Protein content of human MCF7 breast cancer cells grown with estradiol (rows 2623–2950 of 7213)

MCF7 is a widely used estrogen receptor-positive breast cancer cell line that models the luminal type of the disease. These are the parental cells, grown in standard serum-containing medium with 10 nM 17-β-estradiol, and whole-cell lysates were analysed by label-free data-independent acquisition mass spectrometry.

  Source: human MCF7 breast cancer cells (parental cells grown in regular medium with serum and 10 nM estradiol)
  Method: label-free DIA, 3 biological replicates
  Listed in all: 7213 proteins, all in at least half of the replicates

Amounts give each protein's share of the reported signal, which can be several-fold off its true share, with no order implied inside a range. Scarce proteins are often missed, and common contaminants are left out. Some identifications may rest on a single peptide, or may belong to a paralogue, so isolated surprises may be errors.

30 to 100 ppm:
FGGY_N domain-containing protein (A0A0B4J2A0); Lysophosphatidylserine lipase ABHD12 (ABHD12); Abl interactor 2 (ABI2); Malonate--CoA ligase ACSF3, mitochondrial (ACSF3); Fatty acid CoA ligase Acsl3 (ACSL3); Protein ELYS (AHCTF1); A-kinase anchor protein 8-like (AKAP8L); Succinate-semialdehyde dehydrogenase, mitochondrial (ALDH5A1); Anaphase-promoting complex subunit 7 (ANAPC7).
Serine/threonine-protein phosphatase 6 regulatory ankyrin repeat subunit A (ANKRD28); Brefeldin A-inhibited guanine nucleotide-exchange protein 2 (ARFGEF2); Arginine and glutamate-rich protein 1 (ARGLU1); Rho guanine nucleotide exchange factor 16 (ARHGEF16); Armadillo repeat-containing X-linked protein 3 (ARMCX3); Probable bifunctional dTTP/UTP pyrophosphatase/methyltransferase protein (ASMTL); Endoplasmic reticulum transmembrane helix translocase (ATP13A1); V-type proton ATPase subunit S1 (ATP6AP1); Late secretory pathway protein AVL9 homolog (AVL9).
BRISC and BRCA1-A complex member 2 (BABAM2); BAG family molecular chaperone regulator 5 (BAG5); Bargin (BARGIN); B-cell lymphoma/leukemia 10 (BCL10); Vesicle transport protein SEC20 (BNIP1); Golgi-resident adenosine 3',5'-bisphosphate 3'-phosphatase (BPNT2); UPF0696 protein C11orf68 (C11orf68); Caspase-6 (CASP6); Caspase-8 (CASP8).
E3 ubiquitin-protein ligase CBL (CBL); Coiled-coil domain-containing protein 117 (CCDC117); Coiled-coil domain-containing protein 12 (CCDC12); Coiled-coil domain-containing protein 9 (CCDC9); Translation initiation factor eIF2 assembly protein (CDC123); Cell division cycle protein 23 homolog (CDC23); Cyclin-dependent kinase 7 (CDK7); Centrosomal protein of 85 kDa (CEP85); Centrin-2 (CETN2).
Cilia- and flagella-associated protein 20 (CFAP20); Chitinase domain-containing protein 1 (CHID1); Claudin-3 (CLDN3); Lipid scramblase CLPTM1L (CLPTM1L); Cap-specific mRNA (nucleoside-2'-O-)-methyltransferase 1 (CMTR1); CCR4-NOT transcription complex subunit 2 (CNOT2); CCR4-NOT transcription complex subunit 9 (CNOT9); Conserved oligomeric Golgi complex subunit 3 (COG3); COMM domain-containing protein 10 (COMMD10).
Cleavage and polyadenylation specificity factor subunit 4 (CPSF4); Casein kinase I isoform delta (CSNK1D); RNA polymerase-associated protein CTR9 homolog (CTR9); Procathepsin L (CTSL); Cytoplasmic tRNA 2-thiolation protein 2 (CTU2); Cullin 4B, isoform CRA_e (CUL4B); Protein CUSTOS (CUSTOS); Copper homeostasis protein cutC homolog (CUTC); Spliceosome-associated protein CWC27 homolog (CWC27).
Cytochrome b5 type B (CYB5B); NADH-cytochrome b5 reductase 1 (CYB5R1); Lariat debranching enzyme (DBR1); Deoxycytidine kinase (DCK); Dynactin subunit 2 (DCTN2); ATP-dependent RNA helicase DDX55 (DDX55); Peroxisomal 2,4-dienoyl-CoA reductase [(3E)-enoyl-CoA-producing] (DECR2); ATP-dependent RNA helicase DHX29 (DHX29); Probable ATP-dependent RNA helicase DHX37 (DHX37).
Pre-mRNA-splicing factor ATP-dependent RNA helicase PRP16 (DHX38); Death-inducer obliterator 1 (DIDO1); DnaJ homolog subfamily B member 12 (DNAJB12); DnaJ homolog subfamily C member 3 (DNAJC3); tRNA-dihydrouridine(20) synthase [NAD(P)+]-like (DUS2); Protein ecdysoneless homolog (ECD); Translation initiation factor eIF2B subunit alpha (EIF2B1); Emerin (EMD); Echinoderm microtubule-associated protein-like 4 (EML4).
Epidermal growth factor receptor kinase substrate 8-like protein 1 (EPS8L1); Ergosterol biosynthetic protein 28 homolog (ERG28); Endoplasmic reticulum-Golgi intermediate compartment protein 3 (ERGIC3); ERI1 exoribonuclease 3 (ERI3); Erlin-2 (ERLIN2); Endoplasmic reticulum metallopeptidase 1 (ERMP1); Epithelial splicing regulatory protein 2 (ESRP2); Exocyst complex component 3 (EXOC3); Exocyst complex component 7 (EXOC7).
Exosome complex component CSL4 (EXOSC1); Oxaloacetate tautomerase FAHD2A, mitochondrial (FAHD2A); Constitutive coactivator of PPAR-gamma-like protein 2 (FAM120C); Protein FAM50B (FAM50B); F-box/LRR-repeat protein 18 (FBXL18); Ferrochelatase, mitochondrial (FECH); FH1/FH2 domain-containing protein 1 (FHOD1); Peptidyl-prolyl cis-trans isomerase FKBP9 (FKBP9); Forkhead box protein J3 (FOXJ3).
Forkhead box protein K2 (FOXK2); FERM and PDZ domain-containing protein 1 (FRMPD1); Protein furry homolog-like (FRYL); Polypeptide N-acetylgalactosaminyltransferase 2 (GALNT2); N-acetylgalactosaminyltransferase 7 (GALNT7); Transcriptional repressor p66-alpha (GATAD2A); Golgi-specific brefeldin A-resistance guanine nucleotide exchange factor 1 (GBF1); Glial fibrillary acidic protein (GFAP); ADP-ribosylation factor-binding protein GGA1 (GGA1).
ADP-ribosylation factor-binding protein GGA3 (GGA3); ARF GTPase-activating protein GIT1 (GIT1); Mannose-1-phosphate guanylyltransferase regulatory subunit alpha (GMPPA); Guanine nucleotide-binding protein-like 3-like protein (GNL3L); Golgin subfamily A member 5 (GOLGA5); Golgi phosphoprotein 3-like (GOLPH3L); Golgi SNAP receptor complex member 2 (GOSR2); G patch domain-containing protein 1 (GPATCH1); G patch domain-containing protein 8 (GPATCH8).
GPN-loop GTPase 1 (GPN1); GRIP1-associated protein 1 (GRIPAP1); Gelsolin (GSN); General transcription factor 3C polypeptide 3 (GTF3C3); General transcription factor 3C polypeptide 4 (GTF3C4); Beta-glucuronidase (GUSB); Histidine--tRNA ligase, mitochondrial (HARS2); Huntingtin-interacting protein 1-related protein (HIP1R); Heterogeneous nuclear ribonucleoprotein L-like (HNRNPLL).
HCLS1-binding protein 3 (HS1BP3); Iron-sulfur cluster co-chaperone protein HscB (HSCB); Very-long-chain 3-oxoacyl-CoA reductase (HSD17B12); Heat shock-related 70 kDa protein 2 (HSPA2); Integrin-linked kinase-associated serine/threonine phosphatase 2C (ILKAP); U3 small nucleolar ribonucleoprotein protein IMP4 (IMP4); Phosphatidylinositol 3,4,5-trisphosphate 5-phosphatase 2 (INPPL1); Interferon regulatory factor 2-binding protein 1 (IRF2BP1); Interferon regulatory factor 2-binding protein 2 (IRF2BP2).
Probable E3 ubiquitin-protein ligase IRF2BPL (IRF2BPL); Insulin receptor substrate 1 (IRS1); Isochorismatase domain-containing protein 2 (ISOC2); Integrin alpha-3 (ITGA3); Kalirin (KALRN); Kinesin-like protein KIF23 (KIF23); Kinesin-like protein KIFC1 (KIFC1); Endoribonuclease LACTB2 (LACTB2); Ragulator complex protein LAMTOR4 (LAMTOR4).
LanC-like protein 2 (LANCL2); LIM domain and actin-binding protein 1 (LIMA1); Lipoma-preferred partner (LPP); Leucine-rich repeat and WD repeat-containing protein 1 (LRWD1); Cell growth-regulating nucleolar protein (LYAR); Acyl-protein thioesterase 2 (LYPLA2); Lysophospholipase-like protein 1 (LYPLAL1); Complex III assembly factor LYRM7 (LYRM7); Endoplasmic reticulum mannosyl-oligosaccharide 1,2-alpha-mannosidase (MAN1B1).
Alpha-mannosidase 2 (MAN2A1); Dual specificity mitogen-activated protein kinase kinase 5 (MAP2K5); Mitogen-activated protein kinase 9 (MAPK9); MAP kinase-activated protein kinase 3 (MAPKAPK3); Non-specific serine/threonine protein kinase (MARK2); Methyl-CpG-binding domain protein 2 (MBD2); Methylcrotonoyl-CoA carboxylase subunit alpha, mitochondrial (MCCC1); Protein MCM10 homolog (MCM10); Mitofusin-1 (MFN1).
Alpha-1,3-mannosyl-glycoprotein 2-beta-N-acetylglucosaminyltransferase (MGAT1); Methylated-DNA--protein-cysteine methyltransferase (MGMT); Myeloid leukemia factor 2 (MLF2); Mortality factor 4-like protein 1 (MORF4L1); Large ribosomal subunit protein uL14m (MRPL14); Large ribosomal subunit protein uL2m (MRPL2); Large ribosomal subunit protein mL48 (MRPL48); Small ribosomal subunit protein bS18m (MRPS18C); Methionine-R-sulfoxide reductase B2, mitochondrial (MSRB2).
NADH-ubiquinone oxidoreductase chain 1 (MT-ND1); NADH-ubiquinone oxidoreductase chain 2 (MT-ND2); Mitochondrial carrier homolog 1 (MTCH1); Metaxin-2 (MTX2); Mucin-1 (MUC1); c-Myc-binding protein (MYCBP); Mitotic-spindle organizing protein 2A (MZT2A); NEDD4-binding protein 3 (N4BP3); N-alpha-acetyltransferase 25, NatB auxiliary subunit (NAA25).
Kinetochore protein NDC80 homolog (NDC80); NADH dehydrogenase [ubiquinone] 1 beta subcomplex subunit 7 (NDUFB7); NADH dehydrogenase [ubiquinone] flavoprotein 3, mitochondrial (NDUFV3); Nectin-2 (NECTIN2); NFATC2-interacting protein (NFATC2IP); Nuclear factor NF-kappa-B p100 subunit (NFKB2); Neuroguidin (NGDN); Protein Niban 2 (NIBAN2); 60S ribosome subunit biogenesis protein NIP7 homolog (NIP7).
Nucleolar complex protein 3 homolog (NOC3L); Nucleolar protein 14 (NOP14); Nitric oxide synthase-interacting protein (NOSIP); 5-cytosine rRNA methyltransferase NSUN4 (NSUN4); Cytosolic 5'-nucleotidase 3A (NT5C3A); Bis(5'-nucleosyl)-tetraphosphatase [asymmetrical] (NUDT2); Nuclear pore complex protein Nup133 (NUP133); Nucleolar and spindle-associated protein 1 (NUSAP1); Prolyl 3-hydroxylase OGFOD1 (OGFOD1).
Dynamin-like GTPase OPA1, mitochondrial (OPA1); Protein OS-9 (OS9); Oxysterol-binding protein-related protein 9 (OSBPL9); Ubiquitin thioesterase otulin (OTULIN); Mitochondrial inner membrane protein OXA1L (OXA1L); Protein kinase C and casein kinase substrate in neurons protein 2 (PACSIN2); Bifunctional 3'-phosphoadenosine 5'-phosphosulfate synthase 2 (PAPSS2); Protein RRP5 homolog (PDCD11); Phosducin-like protein 3 (PDCL3).
GPI-anchor transamidase (PIGK); GPI-anchor transamidase component PIGS (PIGS); Phospholipase A-2-activating protein (PLAA); 1-phosphatidylinositol 4,5-bisphosphate phosphodiesterase delta-3 (PLCD3); Pleckstrin homology domain-containing family A member 6 (PLEKHA6); Procollagen-lysine,2-oxoglutarate 5-dioxygenase 1 (PLOD1); Pleiotropic regulator 1 (PLRG1); Protein PML (PML); RNA-binding protein PNO1 (PNO1).
DNA polymerase alpha subunit B (POLA2); DNA-directed RNA polymerase I subunit RPA2 (POLR1B); DNA-directed RNA polymerase II subunit RPB3 (POLR2C); Protein phosphatase 1E (PPM1E); Neurabin-2 (PPP1R9B); Prolyl endopeptidase-like (PREPL); Interferon-inducible double-stranded RNA-dependent protein kinase activator A (PRKRA); PC4 and SFRS1-interacting protein (PSIP1); Protein tyrosine phosphatase type IVA 1 (PTP4A1).
Tyrosine-protein phosphatase non-receptor type 2 (PTPN2); Tyrosine-protein phosphatase non-receptor type 23 (PTPN23); Pumilio homolog 1 (PUM1); Pumilio homolog 3 (PUM3); Ras-related protein Rab-35 (RAB35); Rab3 GTPase-activating protein non-catalytic subunit (RAB3GAP2); Ras-related protein Rab-8A (RAB8A); Rab GTPase-activating protein 1 (RABGAP1); Ran-binding protein 3 (RANBP3).
RNA-binding protein 47 (RBM47); REST corepressor 1 (RCOR1); Retinol dehydrogenase 13 (RDH13); Reticulophagy regulator 3 (RETREG3); Oligoribonuclease, mitochondrial (REXO2); Replication factor C subunit 3 (RFC3); Chaperone Ric-8A (RIC8A); E3 ubiquitin-protein ligase RING2 (RNF2); mRNA cap guanine-N(7) methyltransferase (RNMT).
Reactive oxygen species modulator 1 (ROMO1); Ribosomal protein uL30-like (RPL7L1); Large ribosomal subunit protein P1 (RPLP1); Ribonuclease P protein subunit p25-like protein (RPP25L); Ribonuclease P protein subunit p40 (RPP40); Ras-related GTP-binding protein C (RRAGC); Protein S100-A4 (S100A4); SR-related and CTD-associated factor 8 (SCAF8); Secretory carrier-associated membrane protein 2 (SCAMP2).
Protein transport protein Sec24B (SEC24B); Protein transport protein Sec24D (SEC24D); Protein sel-1 homolog 1 (SEL1L); Small EDRK-rich factor 2 (SERF2); Endophilin-B2 (SH3GLB2); Signal-induced proliferation-associated protein 1 (SIPA1); Monocarboxylate transporter 1 (SLC16A1); Long-chain fatty acid transport protein 3 (SLC27A3); Proton-coupled zinc antiporter SLC30A1 (SLC30A1).
STE20-like serine/threonine-protein kinase (SLK); Stromal membrane-associated protein 2 (SMAP2); SWI/SNF-related matrix-associated actin-dependent regulator of chromatin subfamily E member 1 (SMARCE1); Spartin (SPART); Protein Spindly (SPDL1); Maspardin (SPG21); SPRY domain-containing protein 4 (SPRYD4); SPRY domain-containing protein 7 (SPRYD7); Sorcin (SRI).
Signal-transducing adaptor protein 2 (STAP2); Syntaxin-12 (STX12); Small ubiquitin-related modifier 2 (SUMO2); SUN domain-containing protein 1 (SUN1); Surfeit locus protein 2 (SURF2); Sushi domain-containing protein 2 (SUSD2); SUZ RNA-binding domain-containing (SZRD1); TBC1 domain family member 15 (TBC1D15); TBC1 domain family member 5 (TBC1D5).
Transducin beta-like protein 2 (TBL2); Telomeric repeat-binding factor 2-interacting protein 1 (TERF2IP); Testis-expressed protein 264 (TEX264); Trans-Golgi network integral membrane protein 2 (TGOLN2); Thymocyte nuclear protein 1 (THYN1); Mitochondrial import inner membrane translocase subunit Tim22 (TIMM22); Transmembrane emp24 domain-containing protein 3 (TMED3); Transmembrane protein 50A (TMEM50A); Transmembrane protein 87A (TMEM87A).
Thymosin beta-10 (TMSB10); Thioredoxin-related transmembrane protein 4 (TMX4); TOM1-like protein 1 (TOM1L1); Torsin-1A-interacting protein 2 (TOR1AIP2); EKC/KEOPS complex subunit TP53RK (TP53RK); EKC/KEOPS complex subunit TPRKB (TPRKB); Trafficking protein particle complex subunit 1 (TRAPPC1); Trafficking protein particle complex subunit 5 (TRAPPC5); Tripartite motif-containing protein 26 (TRIM26).
Telomerase RNA component interacting RNase (TRIR); Zinc finger transcription factor Trps1 (TRPS1); Pseudouridylate synthase TRUB1 (TRUB1); tRNA-splicing endonuclease subunit Sen34 (TSEN34); Tetratricopeptide repeat protein 19, mitochondrial (TTC19); Tumor suppressor candidate 2 (TUSC2); UDP-N-acetylhexosamine pyrophosphorylase (UAP1); Ubiquitin-associated protein 2 (UBAP2); Ubiquitin-conjugating enzyme E2 D1 (UBE2D1/UBE2D4).
Ubiquitin-like domain-containing CTD phosphatase 1 (UBLCP1); Ubiquilin-2 (UBQLN2); E3 ubiquitin-protein ligase UBR1 (UBR1); E3 ubiquitin-protein ligase UBR5 (UBR5); UBX domain-containing protein 4 (UBXN4); E3 ubiquitin-protein ligase UHRF2 (UHRF2); Protein unc-119 homolog B (UNC119B); Ubiquitin carboxyl-terminal hydrolase 4 (USP4); Ubiquitin carboxyl-terminal hydrolase 9Y (USP9Y).
U3 small nucleolar RNA-associated protein 18 homolog (UTP18); Something about silencing protein 10 (UTP3); Protein virilizer homolog (VIRMA); Vacuolar protein sorting-associated protein 26B (VPS26B); Vesicle transport through interaction with t-SNAREs homolog 1B (VTI1B); Actin-binding protein WASF2 (WASF2); Ribosome biogenesis protein WDR12 (WDR12); pre-mRNA 3' end processing protein WDR33 (WDR33); WD repeat-containing protein 43 (WDR43).
WD repeat-containing protein 55 (WDR55); tRNA (34-2'-O)-methyltransferase regulator WDR6 (WDR6); WAS/WASL-interacting protein family member 2 (WIPF2); ATPase WRNIP1 (WRNIP1); Xaa-Pro aminopeptidase 1 (XPNPEP1); Exportin-4 (XPO4); Protein YIPF3 (YIPF3); Protein YIPF6 (YIPF6); Zinc finger CCCH domain-containing protein 18 (ZC3H18).
Zinc finger CCCH domain-containing protein 4 (ZC3H4); DBIRD complex subunit ZNF326 (ZNF326); Zinc finger protein 593 (ZNF593); E3 ubiquitin-protein ligase ZNF598 (ZNF598).